## Fbxo6, F-box only protein 6, Mus musculus

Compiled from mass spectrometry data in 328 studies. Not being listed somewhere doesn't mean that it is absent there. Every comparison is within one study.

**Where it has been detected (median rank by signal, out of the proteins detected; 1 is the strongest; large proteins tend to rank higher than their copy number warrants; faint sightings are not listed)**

* nucleus pulposus; rank 870 of 4300 (1 study)
* cortex; rank 1200 of 6700 (1 study)
* adipose tissue; rank 1400 of 6500 (1 study)
* glomeruli; rank 2000 of 9700 (1 study)
* C2C12 cells; rank 1600 of 6100 (2 studies, 1400 to 1800)
* Hepa 1-6 cells; rank 1700 of 6100 (2 studies, 1300 to 2000)
* hepatocytes; rank 1800 of 6600 (3 studies, 1600 to 4200)
* thoracic aorta; rank 2100 of 7900 (1 study)
* GT1-7 cells; rank 1400 of 3700 (1 study)
* MEF cells; rank 1700 of 5100 (1 study)
* cortical astrocytes; rank 1900 of 6500 (1 study)
* podocytes; rank 1800 of 5500 (2 studies, 1800 to 1900)
* kidney glomerulus; rank 2500 of 8800 (1 study)
* quadriceps muscle; rank 1900 of 4700 (2 studies, 1300 to 2400)
* mast cells; rank 2300 of 6600 (1 study)
* pancreatic cancer cells; rank 2500 of 7100 (1 study)
* dentate gyrus; rank 1800 of 3800 (2 studies, 1300 to 2300)
* subcutaneous adipose tissue; rank 2700 of 8700 (1 study)
* soleus muscle; rank 2100 of 5000 (3 studies, 2100 to 3100)
* spinal cord macrophages; rank 2800 of 8400 (1 study)
* T-cell blasts; rank 2000 of 4100 (1 study)
* glomerulus; rank 2200 of 5000 (4 studies, 1700 to 3500)
* E0771 cells; rank 2400 of 6000 (1 study)
* C2C12 myotubes; rank 1900 of 3700 (4 studies, 1100 to 2200)
* primary hepatocytes; rank 2200 of 4900 (2 studies, 1300 to 3100)
* visceral adipose tissue; rank 2900 of 8700 (1 study)
* gastrocnemius muscle; rank 2100 of 4300 (2 studies, 1100 to 3000)
* right ventricle; rank 2200 of 4900 (3 studies, 2100 to 3000)
* gonadal white adipocytes; rank 2800 of 7600 (1 study)
* saliva; rank 1500 of 2200 (1 study)
* midbrain; rank 2300 of 5100 (1 study)
* colon; rank 2800 of 7500 (3 studies, 2600 to 4200)
* peripheral nerve; rank 1800 of 2900 (1 study)
* hepatoma cells; rank 3100 of 8600 (1 study)
* right atrium; rank 2500 of 5500 (2 studies, 1700 to 3200)
* embryonic fibroblasts; rank 2800 of 6800 (13 studies, middle half 2700 to 3700)
* lung adenocarcinoma cells; rank 2500 of 5500 (1 study)
* cortical thymic epithelial cells; rank 1800 of 2900 (1 study)
* γδT17 cells; rank 2700 of 6100 (1 study)
* NIH-3T3 cells; rank 2700 of 6200 (4 studies, 1700 to 2800)
* sciatic nerve; rank 2800 of 6700 (4 studies, 1700 to 3200)
* prefrontal cortex; rank 2700 of 6200 (3 studies, 2200 to 4300)
* bone marrow-derived macrophages; rank 2800 of 6300 (5 studies, 2300 to 3800)
* cardiomyocytes; rank 2700 of 5800 (2 studies, 2300 to 3100)
* paw skin; rank 2900 of 6900 (2 studies, 2200 to 3700)
* liver; rank 2600 of 5400 (59 studies, middle half 2000 to 3000)
* rectus femoris muscle; rank 1800 of 2700 (1 study)
* spermatocytes; rank 3000 of 7000 (1 study)
* brown adipose tissue; rank 2600 of 5300 (6 studies, 1800 to 3700)
* skin fibroblasts; rank 2600 of 5400 (1 study)
* left ventricle; rank 2500 of 4900 (4 studies, 2100 to 3000)
* primary myoblasts; rank 2800 of 6000 (1 study)
* AML12 cells; rank 2300 of 4100 (3 studies, 1700 to 2400)
* left atrium; rank 2700 of 5300 (2 studies, 1800 to 3500)
* blastocyst; rank 2500 of 4400 (3 studies, 780 to 2900)
* round spermatids; rank 3100 of 7000 (1 study)
* splenic red pulp macrophages; rank 3000 of 6400 (1 study)
* pancreatic islets; rank 3400 of 8400 (3 studies, 3000 to 3600)
* small intestine; rank 3100 of 6900 (1 study)
* small cell lung cancer cells; rank 2800 of 5700 (1 study)
* spermatogonia; rank 2900 of 5900 (2 studies, 2300 to 3500)
* microglia; rank 3000 of 6300 (5 studies, 2700 to 3300)
* iKras PDAC cells; rank 2700 of 5100 (1 study)
* epididymal white adipose tissue; rank 3000 of 6200 (3 studies, 2500 to 3900)
* tenocytes; rank 3000 of 6200 (1 study)
* naive CD4+ T cells; rank 2600 of 4500 (1 study)
* induced regulatory T cells; rank 2400 of 3800 (1 study)
* retina; rank 3400 of 7300 (3 studies, 3300 to 5200)
* subcutaneous white adipose tissue; rank 3300 of 6900 (2 studies, 2100 to 4400)
* lung; rank 3100 of 6300 (10 studies, middle half 2500 to 3400)
* liver-recruited macrophages; rank 2800 of 4600 (1 study)
* embryonic stem cells; rank 3200 of 6400 (9 studies, middle half 2900 to 3800)
* testis; rank 3500 of 7200 (5 studies, 2500 to 4300)
* jejunum; rank 3600 of 7600 (2 studies, 2700 to 4500)
* striatum; rank 3400 of 6700 (4 studies, 2000 to 4900)
* skeletal muscle; rank 2800 of 4600 (3 studies, 2400 to 4200)
* intestinal crypts; rank 2600 of 4100 (1 study)
* MIN6 cells; rank 3800 of 8300 (1 study)
* IMG microglial cells; rank 3700 of 7700 (2 studies, 2300 to 5100)
* NSC-34 cells; rank 3300 of 6300 (1 study)
* bone marrow inflammatory monocytes; rank 3400 of 6700 (1 study)
* spinal cord neural stem cells; rank 3100 of 5400 (1 study)
* cerebellum; rank 3500 of 6900 (3 studies, 3400 to 3600)
* CD4+ T cells; rank 3500 of 6600 (6 studies, 3300 to 4100)
* pericytes; rank 3000 of 5000 (1 study)
* MutuDC cells; rank 3400 of 6400 (1 study)
* LLC cells; rank 3200 of 5500 (1 study)
* liver sinusoidal endothelial cells; rank 3500 of 6500 (1 study)
* cultured microglia; rank 3700 of 7000 (1 study)
* Th2 cells; rank 3700 of 7200 (2 studies, 3700 to 3800)
* spinal cord stem cell cultures; rank 3900 of 7700 (1 study)
* pancreas; rank 3800 of 7400 (2 studies, 2800 to 4800)
* kidney; rank 3600 of 6600 (10 studies, middle half 3100 to 4400)
* calvarial osteoblasts; rank 3100 of 4800 (1 study)
* brain; rank 3500 of 6100 (19 studies, middle half 2900 to 3900)
* hippocampus; rank 3600 of 6300 (14 studies, middle half 2900 to 4200)
* thalamus; rank 4200 of 8800 (1 study)
* heart; rank 3200 of 4900 (11 studies, middle half 2700 to 3400)
* hippocampal neurons; rank 3900 of 7300 (2 studies, 3600 to 4200)
* peritoneal macrophages; rank 3800 of 6800 (1 study)
* cytotoxic T cells; rank 3700 of 6300 (2 studies, 3200 to 4100)
* dorsal root ganglion; rank 4400 of 8800 (2 studies, 4300 to 4500)
* thymus; rank 4200 of 7900 (2 studies, 3600 to 4700)
* colon epithelial cells; rank 4100 of 7700 (1 study)
* pancreatic cancer organoids; rank 3300 of 5100 (1 study)
* astrocytes; rank 3900 of 6800 (2 studies, 3800 to 4000)
* B cells; rank 4100 of 7500 (1 study)
* ovary; rank 4000 of 6900 (2 studies, 3800 to 4100)
* hypothalamus; rank 4000 of 7100 (3 studies, 4000 to 4500)
* N9 microglia; rank 3800 of 6300 (1 study)
* mIMCD3 cells; rank 3500 of 5400 (1 study)
* cancer-associated fibroblasts; rank 3600 of 5500 (1 study)
* immortalized bone marrow-derived macrophages; rank 3500 of 5100 (1 study)
* preosteoclasts; rank 3700 of 5600 (1 study)
* muscle stem cells; rank 4100 of 6900 (1 study)
* diaphragm; rank 3900 of 6100 (1 study)
* kidney tubules; rank 3900 of 6100 (2 studies, 3700 to 4100)
* CD8+ T cells; rank 4200 of 7100 (8 studies, middle half 3800 to 4500)
* BV-2 cells; rank 4500 of 8100 (1 study)
* brain endothelial cells; rank 4000 of 6400 (2 studies, 3500 to 4500)
* gonadal adipose tissue; rank 4100 of 6400 (1 study)
* cerebral cortex; rank 4200 of 6900 (6 studies, 3200 to 4900)
* nucleus accumbens; rank 3700 of 5400 (1 study)
* blood myeloid cells; rank 4000 of 6000 (1 study)
* distal colon; rank 4000 of 6000 (1 study)
* spleen; rank 4800 of 8300 (3 studies, 4100 to 4800)
* primary neurons; rank 5000 of 9200 (1 study)
* T cells; rank 4600 of 7400 (1 study)
* MH22a cells; rank 4200 of 6300 (1 study)
* lymph node T cells; rank 4500 of 7000 (1 study)
* forebrain; rank 4900 of 7600 (1 study)
* bone marrow; rank 5000 of 7600 (2 studies, 4300 to 5600)
* ML-1 cells; rank 4800 of 7000 (1 study)
* stomach; rank 5100 of 7700 (3 studies, 4800 to 5600)
* fibroblasts; rank 5300 of 7900 (1 study)
* cortical neurons; rank 5800 of 8600 (1 study)

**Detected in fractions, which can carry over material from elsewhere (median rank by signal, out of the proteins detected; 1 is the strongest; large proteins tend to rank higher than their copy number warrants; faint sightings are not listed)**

* C2C12 cells, cytoplasm; rank 1400 of 6900 (1 study)
* brain microvessels, microvascular fragments; rank 2100 of 9100 (1 study)
* bone marrow, cytoplasm; rank 2100 of 7300 (1 study)

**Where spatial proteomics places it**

* cytoplasm; liver

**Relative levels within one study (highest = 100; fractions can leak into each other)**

* podocytes 100, glomerular endothelial cells 32
* liver 100, kidney 46, brain 40
* blastocyst 100, morula 64, 8-cell embryo 40, 4-cell embryo 18, down to late 2-cell embryo 13
* microglia 100, cultured microglia 60, BV-2 cells 35
* sciatic nerve 100, dorsal spinal cord 63, paw skin 53, dorsal root ganglion 45

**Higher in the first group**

* mouse oocytes and preimplantation embryos | 8-cell embryo vs 4-cell embryo | 2× (n=3)
* secreted proteins in concentrated culture supernatant of mouse 9091 pancreatic cancer cells | trametinib plus nintedanib (3 days) vs untreated | quantified only in 9091 day 3 (n=3)
* secreted proteins in concentrated culture supernatant of mouse 9091 pancreatic cancer cells | trametinib plus nintedanib (7 days) vs untreated | quantified only in 9091 day 7 (n=3)
* primary B cells from mouse lymph nodes, activated in culture | rapamycin vs no rapamycin, both with anti-IgM + anti-CD40 + IL-4 | 2.8× (n=3)
* blastocysts from C57BL/6J female x PWK/PhJ male mice, cultured in vitro from 8-cell embryos vs full-grown oocytes of C57BL/6J female mice | blastocyst vs full-grown oocyte | quantified only in Blastocyst (n=2)
* brain of C57BL/6J mice | 4 weeks vs 1 week of age | 1.5× (n=9)
* C2C12 mouse myotubes | sorafenib vs DMSO | 1.5× (n=3)
* mouse E14Tg2a embryonic stem cells | 2iL to serum/LIF for 1 day vs 2iL | 3.1× (n=3)
* mouse EPP2 pancreatic cancer cells with doxycycline-induced Cas9 | 50 nM rapamycin (40 h) vs DMSO in Ctu1 knockout cells | 1.7× (n=5)
* mouse EPP2 pancreatic cancer cells with doxycycline-induced Cas9 | 50 nM rapamycin (40 h) vs DMSO in Elp3 knockout cells | 1.5× (n=5)
* hippocampus of adult mice | type 2 diabetes (DMSO vehicle) vs healthy control | 1.6× (n=4)
* kidney of C57BL/6J mice | 4 weeks vs 1 week of age | 1.6× (n=10)
* kidney of male mice | ischemia-reperfusion injury vs sham, both on control diet | 1.7× (n=3)
* mouse oocytes and preimplantation embryos | late 2-cell embryo vs late 1-cell embryo | quantified only in late 2-cell (n=3)
* liver of C57BL/6N-background mice | Apc/Smad4 intestinal cancer cachexia vs wild-type littermates, males | 1.5× (n=2)
* liver of BALB/c nude mice | SEKI melanoma xenograft cachexia vs tumour-free controls, males | 1.4× (n=2)
* liver of mice | HPRT1 DsiRNA lipid nanoparticles vs no lipid nanoparticles, wild type | 1.6× (n=3)
* liver of mice | HPRT1 DsiRNA lipid nanoparticles vs no lipid nanoparticles, LDLR knockout | 1.6× (n=3)
* liver of mice | advanced NASH (fibrotic) vs normal | 1.6× (n=8)
* liver of female Lal-/- (lysosomal acid lipase-deficient) mice | lanifibranor (30 mg/kg, 21 days) vs vehicle | 1.6× (n=4)
* cytoplasmic fraction of livers from 3-month-old C57BL/6 mice | hepatocyte-specific Atg7 knockout vs control | 3.5×
* cytoplasmic fraction of livers from 3-month-old C57BL/6 mice | hepatocyte Atg7 knockout with p62 S351A vs control | 2.5×
* cytoplasmic fraction of livers from 3-month-old C57BL/6 mice | hepatocyte Atg7 knockout with p62 T352A vs control | 1.9×
* liver of adult male CD2F1 mice | C26 tumour-bearing cachexia vs PBS control, both vehicle-treated | 1.7× (n=4)
* cultured primary mouse mast cells | IgE and IL-33 vs untreated | 1.8× (n=4)
* mouse embryonic fibroblast (MEF) cells | osmotic stress (sucrose 450 mosm/L, 24 h) vs control medium, both mock transfected | 1.5× (n=5)
* mouse embryonic fibroblast (MEF) cells | osmotic stress (sucrose 450 mosm/L, 24 h) vs control medium, both Bpgm knockdown | 1.6× (n=5)
* pancreas of mice | cerulein-induced acute pancreatitis vs sham | 1.7× (n=6)
* pancreatic islets of female mice | beta-cell Vps41 knockout vs floxed control | 1.8× (n=3)
* primary hepatocytes isolated from liver of adult male C57BL/6NTac mice and 2D-cultured vs liver of adult male C57BL/6NTac mice | 24 h 2D culture of primary hepatocytes vs whole liver | 3.9× (n=8)
* RAW264.7-Dox-Cas9 mouse macrophage cells with Cas9 induced by doxycycline | Psmb7 knockout vs ROSA control knockout, both stimulated with LPS | 1.6× (n=3)
* sorted male germ cells from mouse testis | early pachytene vs zygotene spermatocytes | 1.7× (n=3)

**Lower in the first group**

* whole aorta of Srf-floxed mice treated with tamoxifen | smooth muscle Srf knockout vs Cre-negative control | 1.5× (n=6)
* EpCAM+ colonic epithelial cells sorted from distal colon of C57BL/6 mice | wild-type C. rodentium-attached cells (6 dpi) vs uninfected | 1.5× (n=3)
* EpCAM+ colonic epithelial cells sorted from distal colon of C57BL/6 mice | CRM12 C. rodentium-attached cells (6 dpi) vs uninfected | 1.5× (n=3)
* mouse embryonic stem cells (E14TG2a) differentiated towards epiblast-like cells | 24 h of epiblast-like cell induction vs untreated | 2.3× (n=4)
* mouse embryonic stem cells (E14TG2a) differentiated towards epiblast-like cells | 48 h of epiblast-like cell induction vs untreated | 8.6× (n=4)
* mouse embryonic stem cells (E14TG2a) differentiated towards epiblast-like cells | 72 h of epiblast-like cell induction vs untreated | 7.2× (n=4)
* mouse E14Tg2a embryonic stem cells | 2iL to serum/LIF for 3 days vs 2iL | 1.5× (n=3)
* mouse embryonic stem cell-derived gastruloids | 48 h vs 0 h | quantified only in 0 h (n=3)
* mouse embryonic stem cell-derived gastruloids | 72 h vs 0 h | quantified only in 0 h (n=3)
* mouse embryonic stem cell-derived gastruloids | 96 h vs 0 h | quantified only in 0 h (n=3)
* mouse embryonic stem cell-derived gastruloids | 120 h vs 0 h | quantified only in 0 h (n=3)
* intestinal epithelial cells isolated from the colon of mice | wild-type Citrobacter rodentium infection vs uninfected | 1.5× (n=2)
* cytoplasmic fraction of livers from 3-month-old C57BL/6 mice | p62 T352A knock-in vs p62 wild type, both with hepatocyte Atg7 knockout | 1.9×
* mouse MBEC4 brain microvascular endothelial cells | low arginine vs normal arginine medium, both with DMSO | 1.8× (n=3)
* mouse MBEC4 brain microvascular endothelial cells | low arginine vs normal arginine medium, both with GCN2iB | 1.8× (n=3)
* allograft tumors of mouse melanoma cells grown in C57BL/6 mice | Ndufs4 knockout vs non-targeting control | 1.7× (n=4)

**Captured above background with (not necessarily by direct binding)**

* anti-FLAG pull-downs from Atg7 knockout mouse embryonic fibroblasts | ATG7(2) pull-down vs empty vector pull-down | 2.6× (n=3)
* TurboID streptavidin pull-downs from mouse embryonic fibroblast cells | TurboID pull-down vs general negative control | 2.1× (n=5)
* anti-human alpha-1 antitrypsin immunoprecipitates from livers of male C57BL/6J mice | anti-Z-AAT immunoprecipitation in PiZ mice vs in wild-type mice | quantified only in AAT IP PiZ (n=4)

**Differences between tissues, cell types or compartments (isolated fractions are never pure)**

* extracellular vesicles from mouse 4T1 breast cancer cells | MoVes vs small EVs | 1.9× higher (n=3)
* Mus musculus | villi vs crypts, both pair-fed | 2.4× higher (n=7)
* Mus musculus nuclear extract | kidney vs liver, ZT4 | 1.8× lower (n=3)
* Mus musculus nuclear extract | kidney vs liver, ZT7 | 2.3× lower (n=3)
* Mus musculus | liver vs brain | 2.5× higher (n=2)
* Mus musculus | liver vs brain | 1.4× higher (n=2)
* Mus musculus | pDC vs cDC2 | 1.5× higher (n=4)
* Mus musculus | podocytes vs endothelial cells | 3× higher (n=5)
* Mus musculus T-cell blasts | TIS vs parental cell lysate | 2.3× higher (n=3)
* Mus musculus T-cell blasts | TIS vs parental cell lysate | 6.1× higher (n=3)
* Mus musculus T-cell blasts | CD8+ vs CD4+ T-cell blast lysate | 3.9× lower (n=3)

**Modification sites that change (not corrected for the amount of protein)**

* S276 phosphorylation (Q9QZN4): quiescent primary lung fibroblasts from mice, grown to confluence in culture | 450 mOsm/l medium vs 350 mOsm/l control, both at 37 °C | 1.3× higher (n=2)